**HIPL1 (HIPL1 protein), Arabidopsis thaliana**

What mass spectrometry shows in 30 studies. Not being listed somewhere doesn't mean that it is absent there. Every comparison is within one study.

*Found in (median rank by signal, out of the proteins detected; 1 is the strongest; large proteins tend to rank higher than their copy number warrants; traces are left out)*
leaf epidermis | no. 740 of 3700 (1 study)
leaf epidermis (Arabidopsis thaliana with Fusarium graminearum) | no. 800 of 3600 (1 study)
seed | no. 2000 of 7800 (1 study)
leaf | no. 1700 of 4000 (2 studies, 1500 to 1900)
shoot | no. 2100 of 5200 (4 studies, 630 to 4100)
whole plant | no. 2000 of 4800 (4 studies, 1000 to 2600)
root | no. 2500 of 6600 (5 studies, 660 to 2900)
dry seed | no. 1700 of 2800 (1 study)
seedling | no. 2400 of 4700 (9 studies, middle half 900 to 2900)

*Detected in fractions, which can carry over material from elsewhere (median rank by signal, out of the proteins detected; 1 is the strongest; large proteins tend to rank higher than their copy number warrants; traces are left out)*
root, plasma membrane | no. 450 of 4800 (1 study)
seedling, heat-stable proteome | no. 190 of 650 (1 study)
seed, polysomes | no. 590 of 5300 (1 study)
cultured cells, clathrin-coated vesicles | no. 740 of 3400 (1 study)
seed, monosomes | no. 1100 of 6300 (1 study)

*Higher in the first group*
pNHP2 line vs wild type, in leaves of 28-day-old Arabidopsis thaliana plants: 1.7x (n=3)
gun1-101 clpc1 double mutant (20 days) vs wild type (11 days), in seedlings of Arabidopsis thaliana Col-0: 1.7x (n=3)
150 mM NaCl for 2 days vs untreated, in Col-0, in seedlings of Arabidopsis thaliana Col-0: 2.2x (n=3)
100 mM NaCl vs no added NaCl, in culture medium of Arabidopsis thaliana seedlings co-cultivated with Trichoderma harzianum CBS 226.95 in liquid PNM medium: quantified only in co-culture 100 mM (n=3)
carbon starvation vs control with carbon, in Arabidopsis thaliana Col-0 plants: 2x (n=4)
nitrogen starvation vs control with nitrogen, in Arabidopsis thaliana Col-0 plants: 1.7x (n=4)